== davB – Tryptophan 2-monooxygenase, Pseudomonas putida ==

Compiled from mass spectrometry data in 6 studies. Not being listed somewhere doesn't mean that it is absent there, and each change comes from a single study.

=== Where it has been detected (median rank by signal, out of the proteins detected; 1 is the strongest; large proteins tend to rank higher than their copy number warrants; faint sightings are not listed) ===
cultured cells; rank 930 of 2600 (5 studies, 420 to 2400)

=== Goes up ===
engineered Pseudomonas putida KT2440 strain grown in M9 minimal medium; L-malate added to D-alanine vs D-alanine alone: 1.8× (n=3)
Pseudomonas putida KT2440 strain HGL0500 cultured in M9 glucose medium; isoprenol vs no isoprenol: 8.5× (n=3)
rhamnolipid-producing Pseudomonas putida JAG1 (KT2440 derivative) cells grown in M9 mineral medium; acetate vs glucose as sole carbon source: 1.6× (n=5)

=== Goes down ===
engineered Pseudomonas putida KT2440 strain grown in M9 minimal medium; p-coumarate added to D-alanine and L-malate vs D-alanine and L-malate alone: 2.8× (n=3)
Pseudomonas putida KT2440 cells; 0.5 uM PQQ vs DMSO, start-phase culture: 1.6× (n=4)